# Caenorhabditis elegans C45E5.1, Glycerol-3-phosphate phosphatase [Q18645]

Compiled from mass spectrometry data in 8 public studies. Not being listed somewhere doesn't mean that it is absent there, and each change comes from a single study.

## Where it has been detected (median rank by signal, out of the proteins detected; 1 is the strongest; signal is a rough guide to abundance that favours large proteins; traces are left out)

larva — #2200 of 3300 (1 study)
whole body — #3100 of 5100 (3 studies, 2600 to 3200)
whole animal — #3500 of 6000 (1 study)
young adult — #3400 of 5400 (1 study)

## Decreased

day 6 vs day 0, wild type — insoluble protein aggregates from Caenorhabditis elegans — quantified only in wt D0 (n=3)
ufd-3 mutant vs wild type — whole Caenorhabditis elegans worms — 1.6x (n=3)
added Sip1 vs no added chaperone — soluble fraction of lysate from non-synchronized hsp-17 deletion Caenorhabditis elegans heated at 37 °C — 1.7x (n=4)